**unknown protein (At5g40450), Arabidopsis thaliana**

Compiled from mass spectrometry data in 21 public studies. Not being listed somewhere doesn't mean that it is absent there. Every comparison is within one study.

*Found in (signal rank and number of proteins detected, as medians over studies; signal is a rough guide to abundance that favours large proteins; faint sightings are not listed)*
- leaf epidermis (Arabidopsis thaliana with Fusarium graminearum) | rank 9 of 3600 (1 study)
- leaf epidermis | rank 10 of 3700 (1 study)
- seedling | rank 500 of 4700 (7 studies, 270 to 3200)
- leaf | rank 740 of 2900 (6 studies, 160 to 1300)

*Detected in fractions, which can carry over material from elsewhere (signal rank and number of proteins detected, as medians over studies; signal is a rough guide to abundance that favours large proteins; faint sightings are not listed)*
- leaf, membranes | rank 160 of 2600 (1 study)
- seedling, heat-stable proteome | rank 100 of 650 (1 study)
- hypocotyl, cytosol | rank 260 of 2900 (1 study)
- root, plasma membrane | rank 530 of 4800 (1 study)

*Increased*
- rosette leaves of Arabidopsis thaliana Col-0 plants; combined high light and chilling stress (72 h) vs control conditions, in Col-0: 2-fold (n=3)
- Arabidopsis thaliana Col-0 plants; nitrogen starvation vs control with nitrogen: 1.7-fold (n=4)
- Arabidopsis thaliana plants; carbon starvation vs control with carbon, in atg8 nine-gene mutant: 1.5-fold (n=4)

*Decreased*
- leaves of mature rosette of Arabidopsis thaliana; ciaf1-1 mutant vs wild type Col-0: 1.3-fold (n=2)
- whole seedlings of Arabidopsis thaliana Col-0 grown 3 days in the dark; 72 h white light vs 0 h (etiolated): 1.7-fold (n=3)
- whole seedlings of Arabidopsis thaliana Col-0 grown 3 days in the dark; 96 h white light vs 0 h (etiolated): 1.7-fold (n=3)

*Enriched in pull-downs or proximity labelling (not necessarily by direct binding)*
- transgenic Arabidopsis thaliana seedlings expressing TurboID fusions, grown 16 days on 14N or 15N medium; BIN2-YFP-TurboID vs YFP-YFP-TurboID proximity labeling: 2.7-fold (n=2)

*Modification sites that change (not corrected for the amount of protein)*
- K1268 ubiquitination (K-ε-GG) (AT5G40450): 10-day-old Arabidopsis thaliana seedlings; dexamethasone (10 µM, 6 h, VND7 induction) vs mock, in VND7-VP16-GR line: 1.7-fold higher (n=4)
- K1986 ubiquitination (K-ε-GG) (AT5G40450): 10-day-old Arabidopsis thaliana seedlings; dexamethasone (10 µM, 6 h, VND7 induction) vs mock, in VND7-VP16-GR line: 1.8-fold higher (n=4)
- K2752 ubiquitination (K-ε-GG) (AT5G40450): 10-day-old Arabidopsis thaliana seedlings; dexamethasone (10 µM, 6 h, VND7 induction) vs mock, in VND7-VP16-GR line: 1.9-fold higher (n=4)